# Polar metabolites in human MCF7 breast cancer cells exposed to the FASN inhibitor GSK2194069

MCF7 is an estrogen receptor-positive human breast cancer cell line. The cells were treated for 24 hours with 1 µM GSK2194069, which selectively inhibits fatty acid synthase, the enzyme that builds palmitate from acetyl-CoA and malonyl-CoA. Intracellular metabolites were extracted with cold 80% methanol and measured by targeted HILIC mass spectrometry in positive ion mode.

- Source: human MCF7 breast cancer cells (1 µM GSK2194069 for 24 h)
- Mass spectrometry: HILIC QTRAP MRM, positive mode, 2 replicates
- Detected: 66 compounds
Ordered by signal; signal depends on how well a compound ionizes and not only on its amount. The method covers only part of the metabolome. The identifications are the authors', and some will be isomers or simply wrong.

Name	Found in
Pyroglutamic acid	2/2
CAR 2:0	2/2
Glutathione	2/2
4-Hydroxyproline	2/2
CAR 5:0	2/2
Alanine	2/2
Methionine	2/2
Leucine	2/2
ATP	2/2
Isoleucine	2/2
Tyrosine	2/2
Carnitine	2/2
CAR 3:0	2/2
Proline	2/2
Glutamine	2/2
NAD+	2/2
Tryptophan	2/2
ADP	2/2
Valine	2/2
CAR 4:0	2/2
Choline	2/2
Asparagine	2/2
Glycine	2/2
Pantothenic acid	2/2
Thiamine	2/2
Biotin	2/2
Serine	2/2
Nicotinamide	2/2
Threonine	2/2
Lysine	2/2
Histidine	1/2
Acetyl-CoA	2/2
Urea	2/2
Ornithine	2/2
Pyridoxine	2/2
GABA	2/2
Malonyl-CoA	2/2
Cytidine	2/2
NADH	2/2
CAR 18:1	2/2
Guanine	2/2
CAR 6:0	2/2
Sarcosine	2/2
CAR 18:0	2/2
CAR 16:0	2/2
Ethanolamine	2/2
Citrulline	2/2
Adenine	2/2
CAR 16:1	2/2
CAR 20:1	2/2
Folic acid	2/2
CAR 22:1	2/2
CAR 14:1	2/2
CAR 10:0	2/2
CAR 17:0	2/2
Thymidine	2/2
CAR 9:0	2/2
CAR 15:0	2/2
CAR 1:0	2/2
CAR 12:1	2/2
CAR 12:0	2/2
CAR 13:0	2/2
CAR 17:1	2/2
CAR 11:0	2/2
Myristoyl-CoA	2/2
Methylcobalamin	2/2

Pyroglutamic acid, acetylcarnitine and glutathione give the largest signals. Short-chain acylcarnitines (C3, C4 and C5) also rank relatively high. Signal strength depends on ionization, so comparisons between different compounds are approximate.